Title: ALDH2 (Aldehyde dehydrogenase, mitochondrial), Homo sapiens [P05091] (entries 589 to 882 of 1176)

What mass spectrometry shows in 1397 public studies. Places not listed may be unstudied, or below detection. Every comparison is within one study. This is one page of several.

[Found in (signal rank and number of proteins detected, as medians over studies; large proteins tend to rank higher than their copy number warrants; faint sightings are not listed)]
  melanoma tumor; no. 1000 of 2700 (1 study)
  OVCAR-8 cells; no. 1500 of 6000 (1 study)
  bone marrow stromal cells; no. 1100 of 2800 (2 studies, 690 to 1400)
  epidermis of skin equivalent; no. 1200 of 3700 (1 study)
  LNCaP-abl cells; no. 870 of 1900 (1 study)
  UPMM3 cells; no. 1100 of 3200 (1 study)
  HFFF-TERT fibroblasts (Homo sapiens with Vaccinia virus); no. 1700 of 6900 (2 studies)
  hCMEC/D3 cells; no. 1500 of 5500 (2 studies, 1300 to 1700)
  pericytes (Homo sapiens with Severe acute respiratory syndrome coronavirus 2); no. 1600 of 6500 (1 study)
  telencephalic organoids; no. 1600 of 5900 (1 study)
  OKF6/TERT1 cells; no. 1300 of 4100 (1 study)
  iPSC-derived neural stem cells (Homo sapiens with Zika virus); no. 790 of 1500 (1 study)
  cardiac fibroblasts; no. 1200 of 3200 (2 studies, 1100 to 1200)
  PEO1 cells; no. 1600 of 6300 (1 study)
  lymphoblastoid cells; no. 1300 of 3600 (2 studies, 800 to 1700)
  bronchial epithelial cells (Homo sapiens with Severe acute respiratory syndrome coronavirus 2); no. 1600 of 5400 (1 study)
  pericytes (Homo sapiens with Human immunodeficiency virus 1 with Severe acute respiratory syndrome coronavirus 2); no. 1700 of 6500 (1 study)
  HSC-6 cells; no. 1200 of 3200 (1 study)
  cultured cancer cells; no. 1900 of 8300 (1 study)
  K029A cells; no. 1700 of 6300 (1 study)
  pancreatic stellate cells; no. 1100 of 2800 (2 studies, 870 to 1400)
  SU-DIPGXIII cells; no. 1100 of 2600 (1 study)
  NCI-H1975 cells; no. 1600 of 5500 (2 studies, 1200 to 2000)
  osteosarcoma cells; no. 1800 of 7100 (1 study)
  LP-1 cells; no. 2000 of 8100 (1 study)
  T cells; no. 1100 of 2700 (2 studies, 690 to 1600)
  SNU-C5 cells (Homo sapiens with Escherichia coli); no. 2100 of 9100 (1 study)
  HCC827 cells; no. 1500 of 4500 (2 studies, 360 to 2600)
  H4 cells; no. 1600 of 5100 (1 study)
  ACHN cells; no. 1300 of 3400 (1 study)
  outer annulus fibrosus; no. 860 of 1500 (1 study)
  SNU-C5 cells; no. 2000 of 8000 (1 study)
  SNU-423 cells; no. 1800 of 6600 (1 study)
  fibroblasts (Homo sapiens with Human betaherpesvirus 5); no. 1900 of 6900 (1 study)
  bronchial epithelial cells (Homo sapiens with Severe acute respiratory syndrome-related coronavirus); no. 1700 of 5400 (1 study)
  urine; no. 1000 of 2100 (4 studies, 960 to 1300)
  acute myeloid leukemia cells; no. 1500 of 4300 (1 study)
  iPSC-derived cardiomyocyte differentiation culture; no. 1500 of 4400 (1 study)
  gastric tumor stroma; no. 900 of 1500 (1 study)
  NCI-H1650 cells; no. 1300 of 3300 (1 study)
  skin fibroblasts; no. 1500 of 4100 (9 studies, middle half 860 to 1800)
  Caki-1 cells; no. 820 of 1200 (1 study)
  saliva (microbial community with Homo sapiens); no. 780 of 1100 (1 study)
  gingival epithelial cells; no. 790 of 1100 (1 study)
  pancreatic cancer cells; no. 1700 of 5100 (2 studies, 230 to 3100)
  MV4-11 cells; no. 2100 of 8100 (2 studies, 910 to 3300)
  mesenchymal stem cells; no. 1600 of 4800 (4 studies, 260 to 2700)
  RPTEC/TERT1 cells; no. 1400 of 3300 (2 studies, 1100 to 1600)
  THP-1 cells (Homo sapiens with Mycobacterium marinum); no. 1300 of 3100 (1 study)
  U-87 MG cells; no. 1700 of 5200 (4 studies, 1000 to 2100)
  uterine fluid; no. 1200 of 2400 (1 study)
  bone marrow stromal stem cells; no. 1500 of 3700 (1 study)
  maternal-fetal contact region; no. 840 of 1200 (1 study)
  T47D cells; no. 1500 of 3800 (7 studies, 270 to 2500)
  surgical drain fluid; no. 1000 of 1700 (1 study)
  myotubes; no. 1200 of 2500 (1 study)
  OV81.2 cells; no. 2100 of 7200 (1 study)
  tear fluid; no. 1400 of 3100 (3 studies, 660 to 2300)
  nasal secretions; no. 930 of 1400 (1 study)
  HMEC-1 cells; no. 1400 of 3300 (1 study)
  SCaBER cells; no. 1800 of 5400 (1 study)
  GSC456 glioblastoma stem cells; no. 2100 of 7000 (1 study)
  CaOV3 cells; no. 1800 of 5000 (1 study)
  SET-2 cells; no. 2000 of 5900 (1 study)
  A375 cells; no. 2000 of 6100 (11 studies, middle half 1400 to 2400)
  LUHMES cells; no. 1800 of 4700 (2 studies, 750 to 2800)
  prostate tumor orthograft (Homo sapiens with Mus musculus); no. 1400 of 3000 (1 study)
  Capan-2 cells; no. 1600 of 3600 (2 studies, 1200 to 1900)
  fibroblasts; no. 2000 of 5700 (6 studies, 910 to 2400)
  MFM223 and MDA-MB-231 cells; no. 2200 of 6900 (1 study)
  iPSC-derived macrophages; no. 1800 of 4500 (4 studies, 1500 to 3600)
  KMS-34 cells; no. 1800 of 4700 (1 study)
  fibroblasts (Homo sapiens with Murine respirovirus); no. 2300 of 7300 (1 study)
  BJ-5ta cells; no. 2100 of 6400 (1 study)
  WaGa cells (Homo sapiens with Merkel cell polyomavirus); no. 1700 of 4000 (1 study)
  SCC13 cells; no. 1800 of 4400 (1 study)
  frontal lobe; no. 1500 of 3000 (1 study)
  NCI-H929 cells; no. 2500 of 8500 (1 study)
  aortic smooth muscle cells; no. 2000 of 5300 (1 study)
  luminal progenitor cells; no. 2100 of 5800 (1 study)
  gastric tumor tissue immune cells; no. 1100 of 1600 (1 study)
  A431 cells; no. 2200 of 6200 (2 studies, 420 to 4000)
  A375R cells; no. 2100 of 5600 (1 study)
  hTERT RPE-1 cells; no. 2400 of 7100 (3 studies, 2100 to 5500)
  2-cell embryo; no. 2200 of 6100 (1 study)
  HaCaT cells (Homo sapiens with Human alphaherpesvirus 1); no. 2200 of 5800 (1 study)
  Ewing sarcoma cells; no. 2500 of 7300 (1 study)
  OCI-AML3 cells; no. 2100 of 5200 (2 studies, 1900 to 2200)
  143B cells; no. 1900 of 4500 (1 study)
  dermal microvascular endothelial cells; no. 2400 of 6700 (2 studies, 350 to 4500)
  bone marrow mesenchymal progenitor cells; no. 1700 of 3500 (1 study)
  A1847 cells; no. 2000 of 4400 (1 study)
  sperm; no. 2100 of 5000 (4 studies, 1100 to 2900)
  VCaP cells; no. 2500 of 7100 (1 study)
  MIA PaCa-2 cells; no. 1400 of 2100 (3 studies, 820 to 2000)
  A673 cells; no. 2300 of 5900 (2 studies, 1900 to 2700)
  HFF cells infected with parasites (Toxoplasma gondii with Homo sapiens); no. 1900 of 4000 (1 study)
  WI-38 cells; no. 1500 of 2500 (1 study)
  Mono-Mac-6 cells; no. 2400 of 6000 (1 study)
  CD8+ T cells; no. 1400 of 2100 (1 study)
  HCC1937 cells; no. 2000 of 4100 (1 study)
  germinal vesicle oocytes; no. 2400 of 6000 (1 study)
  EOL-1 cells; no. 2400 of 5900 (1 study)
  OE33 cells; no. 2100 of 4600 (2 studies, 630 to 3600)
  HBEC3-KT cells; no. 2100 of 4600 (1 study)
  SK-MEL-147 cells; no. 2800 of 8000 (1 study)
  22Rv1 cells; no. 2400 of 5500 (4 studies, 800 to 3900)
  foreskin fibroblasts; no. 1800 of 3000 (3 studies, 720 to 2600)
  prostate cancer organoids; no. 2700 of 7100 (1 study)
  HSMM-C3 cells; no. 2100 of 4100 (1 study)
  hTERT-BJ-5ta fibroblasts; no. 1600 of 2300 (1 study)
  BT-549 cells; no. 2800 of 7200 (2 studies, 1600 to 4000)
  HFF-1 cells (Homo sapiens with Monkeypox virus); no. 1800 of 3000 (1 study)
  HCT-15 cells; no. 2600 of 5900 (2 studies, 2500 to 2600)
  Panc-1 cells; no. 2800 of 7200 (4 studies, 1500 to 4200)
  dental plaque (microbial community with Homo sapiens); no. 1700 of 2500 (1 study)
  spleen; no. 1900 of 3200 (1 study)
  Patu-T cells; no. 1800 of 2800 (1 study)
  SK-OV-3 cells; no. 2400 of 4800 (1 study)
  NLF cells; no. 2100 of 3600 (1 study)
  TIG-3 cells; no. 2900 of 6700 (1 study)
  B cells; no. 2500 of 4900 (2 studies, 1600 to 3400)
  MCF7 and T47D cells; no. 3100 of 7400 (1 study)
  meibomian gland carcinoma cells; no. 2200 of 3800 (1 study)
  MCF-7 cells; no. 3200 of 7800 (3 studies, 2100 to 4500)
  N/TERT keratinocytes; no. 2600 of 4700 (1 study)
  HGEK-16 gingival keratinocytes (Homo sapiens with Aggregatibacter aphrophilus with Aggregatibacter actinomycetemcomitans); no. 2200 of 3300 (1 study)
  H4 neuroglioma cells; no. 2200 of 3500 (1 study)
  LM2 cells; no. 3300 of 7400 (1 study)
  HGEK-16 gingival keratinocytes (Homo sapiens with Aggregatibacter aphrophilus); no. 2200 of 3300 (1 study)
  HGEK-16 gingival keratinocytes; no. 2200 of 3100 (1 study)
  HGEK-16 gingival keratinocytes (Homo sapiens with Aggregatibacter actinomycetemcomitans); no. 2300 of 3300 (1 study)
  patient-derived glioblastoma cells; no. 2500 of 4100 (1 study)
  PeTa cells; no. 2400 of 3700 (1 study)
  MM6 cells; no. 3200 of 5900 (1 study)
  gingival fibroblasts (Homo sapiens with Human alphaherpesvirus 1); no. 3000 of 5200 (1 study)
  OPM-2 cells; no. 3800 of 8100 (1 study)
  MCF10A cells; no. 3100 of 5200 (2 studies, 1800 to 4500)
  NCI-H660 cells; no. 4200 of 9500 (1 study)
  PC-3 cells; no. 3300 of 5200 (3 studies, 1700 to 5200)
  CD4+CCR6+ T cells; no. 3200 of 5000 (1 study)
  HMy2.C1R cells; no. 4000 of 7700 (1 study)
  SD-1 cells; no. 3500 of 5700 (1 study)
  NALM-6 cells; no. 4100 of 8100 (1 study)
  NIH:OVCAR-3 cells; no. 3300 of 4900 (1 study)
  osteoblasts; no. 4000 of 7100 (1 study)
  EGI-1 cells; no. 3600 of 5800 (1 study)
  OCI-AML2 cells; no. 3700 of 6100 (1 study)
  1321N1 cells; no. 5200 of 11000 (1 study)
  SKOV3-IP1 cells; no. 4000 of 6300 (1 study)
  lymphoma cell lines; no. 5000 of 9100 (1 study)
  blastocyst; no. 4000 of 5800 (1 study)
  LPS141 cells; no. 4300 of 6600 (1 study)
  T-ALL cells; no. 4900 of 7500 (1 study)

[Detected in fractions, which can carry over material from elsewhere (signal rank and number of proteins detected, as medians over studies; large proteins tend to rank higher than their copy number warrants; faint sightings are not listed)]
  liver, low-speed pellet; no. 12 of 3600 (1 study)
  SH-SY5Y cells, mitochondria; no. 16 of 3000 (1 study)
  liver, RIPA-soluble fraction; no. 16 of 2200 (1 study)
  liver, S9 fraction; no. 13 of 850 (1 study)
  liver, mitochondria; no. 12 of 480 (1 study)
  Brodmann area 39 cortex, sarkosyl-insoluble fraction; no. 20 of 1200 (1 study)
  substantia nigra, synaptosomes; no. 19 of 1100 (1 study)
  substantia nigra, neuromelanin granules; no. 47 of 1800 (1 study)
  lung, soluble fraction; no. 56 of 2300 (1 study)
  kidney tubulointerstitium, cellular fraction; no. 66 of 2000 (1 study)
  liver, RIPA-insoluble fraction; no. 59 of 1600 (1 study)
  HD-MB03 cells, nucleus; no. 79 of 2200 (1 study)
  skin, amyloid fibril extract; no. 74 of 1900 (1 study)
  liver, microsomes; no. 110 of 3800 (1 study)
  angular gyrus, Sarkosyl-soluble fraction; no. 110 of 4000 (1 study)
  substantia nigra pars compacta, neuromelanin granules; no. 63 of 1200 (1 study)
  HEK293T cells, mitochondria; no. 100 of 2800 (3 studies, 57 to 110)
  white matter, extracellular vesicles; no. 120 of 3500 (1 study)
  omentum, extracellular matrix; no. 56 of 730 (1 study)
  gastric mucus, mucus; no. 67 of 970 (1 study)
  cerebral cortex, synaptoneurosomes; no. 160 of 5400 (1 study)
  frontal cortex, aggregate-depleted supernatant; no. 87 of 1500 (1 study)
  U2OS cells, mitochondria; no. 110 of 2100 (1 study)
  U2OS cells, mitochondria-enriched membranes; no. 150 of 3900 (1 study)
  retina, lysis buffer extract; no. 160 of 4400 (1 study)
  brain, total lysate; no. 80 of 1100 (1 study)
  cerebral organoids, extracellular vesicles; no. 87 of 1300 (1 study)
  iPSC-derived cortical neurons, insoluble fraction; no. 140 of 3200 (1 study)
  spinal cord, synaptoneurosomes; no. 200 of 5500 (1 study)
  umbilical vein endothelial cells, mitochondria; no. 150 of 2900 (1 study)
  prefrontal cortex, large extracellular vesicles; no. 93 of 1100 (1 study)
  HCT116 cells, mitochondria; no. 98 of 1000 (1 study)
  angular gyrus, sarkosyl-insoluble fraction; no. 270 of 7500 (1 study)
  U2OS cells, mitochondrial membranes; no. 190 of 3600 (1 study)
  kidney organoids, cellular fraction; no. 200 of 4100 (1 study)
  retinal pigment epithelium, mitochondria-enriched fraction; no. 210 of 4100 (1 study)
  MRC-5 cells, extracellular vesicles; no. 94 of 830 (1 study)
  primary hepatocytes, culture medium; no. 97 of 870 (1 study)
  HEK293 cells, soluble fraction; no. 230 of 4300 (1 study)
  umbilical vein endothelial cells, mitochondria (Homo sapiens with Acinetobacter baumannii); no. 180 of 2600 (1 study)
  HEK293 cells, mitochondria; no. 200 of 2900 (7 studies, 31 to 620)
  HEK293F cells, microsomes; no. 240 of 3500 (1 study)
  induced pluripotent stem cells, mitochondria-enriched membranes; no. 240 of 3300 (1 study)
  pancreatic cancer cell lines, culture medium; no. 180 of 1800 (1 study)
  frontal cortex, high-speed pellet; no. 140 of 1100 (1 study)
  nasal epithelial cells, mucus; no. 270 of 4000 (1 study)
  adipocytes, mitochondria; no. 190 of 2000 (1 study)
  HEK293T cells, lysosomes; no. 240 of 2700 (1 study)
  pancreatic cancer cell lines, cell surface; no. 280 of 3600 (1 study)
  bronchial epithelial cells, mucus; no. 300 of 4000 (1 study)
  brain, sarkosyl-insoluble fraction; no. 240 of 2500 (1 study)
  hippocampus, lysis buffer extract; no. 310 of 4300 (1 study)
  HepG2 cells, mitochondria; no. 200 of 1700 (1 study)
  skin, cellular extract; no. 190 of 1500 (1 study)
  LAPC-4 cells, extracellular vesicles; no. 390 of 5600 (1 study)
  MDA-MB-231 cells, membranes; no. 340 of 4300 (1 study)
  bone marrow, extracellular vesicles; no. 170 of 950 (1 study)
  retina, RIPA buffer extract; no. 370 of 4600 (1 study)
  fetal cortex cerebroids, cellular CHAPS-soluble fraction; no. 290 of 2700 (1 study)
  K562 cells, mitochondria soluble fraction; no. 260 of 2200 (1 study)
  lung, insoluble fraction; no. 220 of 1400 (1 study)
  SH-SY5Y cells, cell surface; no. 290 of 2300 (1 study)
  trophectoderm stem cells, nanovesicles; no. 280 of 2100 (1 study)
  kidney organoids, extracellular matrix; no. 370 of 3500 (1 study)
  iPSC-derived astrocytes, extracellular vesicles; no. 380 of 3600 (1 study)
  spinal microtissues, culture medium; no. 180 of 830 (1 study)
  breast adipose tissue, extracellular vesicles; no. 310 of 2300 (1 study)
  engineered vascular tissue, soluble extract; no. 600 of 8100 (1 study)
  HEK293 cells, nucleoplasm; no. 410 of 3700 (2 studies, 390 to 430)
  bronchoalveolar lavage fluid, depleted of abundant proteins; no. 240 of 1200 (2 studies, 220 to 260)
  spinal cord, insoluble fraction; no. 180 of 690 (1 study)
  colorectal cancer organoids, culture medium; no. 420 of 3700 (1 study)
  adipocytes, extracellular vesicles; no. 210 of 920 (1 study)
  fibroblasts, mitochondria-enriched membranes; no. 400 of 3100 (1 study)
  HPDE cells, culture medium; no. 330 of 2000 (1 study)
  fibroblasts, organelles; no. 610 of 6700 (1 study)
  engineered vascular tissue, ECM-enriched extract (guanidine); no. 660 of 7800 (1 study)
  K562 cells, mitochondria; no. 420 of 3100 (1 study)
  skeletal muscle, mitochondria-enriched fraction; no. 250 of 1100 (1 study)
  brain white matter, myelin; no. 510 of 4600 (1 study)
  Caco-2 cells, membranes; no. 420 of 2600 (1 study)
  middle frontal gyrus, membranes; no. 340 of 1700 (1 study)
  cerebral cortex, sarkosyl-insoluble fraction; no. 360 of 1800 (1 study)
  fetal cortex cerebroids, soluble ECM fraction; no. 450 of 2800 (1 study)
  iPSC-derived motor neurons, synaptosomes; no. 490 of 3300 (1 study)
  aortic valve, extracellular vesicles; no. 260 of 900 (1 study)
  urine, extracellular vesicles; no. 350 of 1700 (3 studies, 210 to 500)
  aorta, anion exchange late peak; no. 350 of 1700 (1 study)
  amniotic epithelial cells, culture medium; no. 260 of 890 (1 study)
  frontal cortex, sarkosyl-insoluble fraction; no. 400 of 2100 (1 study)
  SiHa cells, cytoplasm; no. 410 of 2200 (1 study)
  IMR-90 cells, soluble fraction; no. 740 of 7100 (1 study)
  fibroblasts, organelles (Homo sapiens with Murine respirovirus); no. 730 of 6700 (1 study)
  amniotic mesenchymal stem cells, culture medium; no. 280 of 970 (1 study)
  fetal cortex cerebroids, insoluble extracellular matrix fraction; no. 460 of 2500 (1 study)
  fibroblasts, mitochondria; no. 460 of 2300 (1 study)
  DiFi cells, extracellular nanoparticles; no. 340 of 1300 (1 study)
  blood serum, depleted of abundant proteins; no. 330 of 1200 (1 study)
  HCT116 cells, nucleus; no. 670 of 4700 (1 study)
  iPSC-derived astrocytes, extracellular vesicles (Homo sapiens with JC polyomavirus); no. 600 of 3600 (1 study)
  metastatic melanoma tissue, extracellular vesicles; no. 780 of 6000 (1 study)
  aorta, whole extract; no. 480 of 2000 (1 study)
  plasma cells, cell surface; no. 650 of 3500 (1 study)
  MHCCLM3 cells, extracellular vesicles; no. 420 of 1500 (1 study)
  virions (Human betaherpesvirus 5 with Homo sapiens); no. 530 of 2300 (2 studies, 490 to 580)
  fibroblasts, nucleus; no. 910 of 6600 (1 study)
  HCT116 cells, cytoplasm; no. 610 of 3000 (2 studies, 500 to 720)
  Caco-2 cells, culture medium; no. 510 of 2000 (1 study)
  hippocampus, RIPA buffer extract; no. 740 of 4200 (1 study)
  K562 cells, lysosomes; no. 710 of 3700 (1 study)
  HEK293F cells, cytoplasm; no. 940 of 5700 (1 study)
  SK-BR-3 cells, membranes; no. 610 of 2500 (1 study)
  fibroblasts, nucleus (Homo sapiens with Murine respirovirus); no. 1000 of 6600 (1 study)
  neuroblastoma xenograft, plasma membrane; no. 860 of 4300 (1 study)
  NCCIT cells, membranes; no. 760 of 3400 (1 study)
  RKO cells, culture medium; no. 630 of 2200 (1 study)
  HEK293 cells, exported nanoparticle-condensate complexes; no. 680 of 2500 (1 study)
  LS1034 cells, culture medium; no. 1000 of 5700 (1 study)
  appendix, lysosome-enriched fraction; no. 630 of 2100 (1 study)
  A549 cells, late endosomes (Homo sapiens with Influenza A virus); no. 1200 of 7200 (1 study)
  Huh7 cells, cytoplasm; no. 1100 of 5700 (1 study)
  naive pluripotent stem cells, chromatin; no. 1100 of 5600 (1 study)
  K562 cells, lysosomal insoluble fraction; no. 950 of 3600 (1 study)
  virions (Zaire ebolavirus with Homo sapiens); no. 960 of 3300 (1 study)
  HBEC34-KT cells, culture medium; no. 1200 of 5000 (1 study)
  cerebral cortex, microvessels; no. 1300 of 6100 (1 study)
  LNCaP cells, extracellular vesicles; no. 1100 of 3800 (1 study)
  foreskin fibroblasts, cytoplasm; no. 1400 of 5900 (1 study)
  SK-N-BE(2)-C cells, plasma membrane; no. 1400 of 4900 (1 study)
  SH-SY5Y cells, plasma membrane; no. 1400 of 4600 (1 study)
  iPSC-derived cardiac fibroblast matrix, decellularized extracellular matrix; no. 1600 of 5700 (1 study)
  glioblastoma cells, mitochondria-associated membranes; no. 1900 of 7500 (1 study)
  A549 cells, early endosomes (Homo sapiens with Influenza A virus); no. 2000 of 7400 (1 study)
  IMR-90 cells, insoluble fraction; no. 2100 of 7300 (1 study)

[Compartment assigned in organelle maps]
  mitochondrion; U2OS cells, NCI-H1975 cells, NCI-H2009 cells, Flp-In 293 cells, MRC-5 cells, fibroblasts, HFFF2 cells, liver, HEK293 cells, SGBS adipocytes, THP-1 cells, iNeurons, iPSC-CMs, A549 cells

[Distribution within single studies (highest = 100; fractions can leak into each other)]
  pleura cancer cell lines 100, liver cancer cell lines 77, large intestine cancer cell lines 76, endometrium cancer cell lines 64, down to skin cancer cell lines 9
  HBMEC/ciB cells plasma membrane 100, HBMEC/ciB cells crude membranes 97, hCMEC/D3 cells plasma membrane 35, hCMEC/D3 cells crude membranes 32
  SK-BR-3 cells 100, HCC1569 cells 29, HCC70 cells 23, LCC2 cells 14, down to HCC1954 cells 8
  HCC1419 cells 100, MDA-MB-157 cells 24, CAL-51 cells 22, SUM149PT cells 20, down to MCF7 cells 10
  HCC1599 cells 100, MDA-MB-231 cells 32, MDA-MB-468 cells 29, BT-549 cells 11, down to HCC2157 cells 6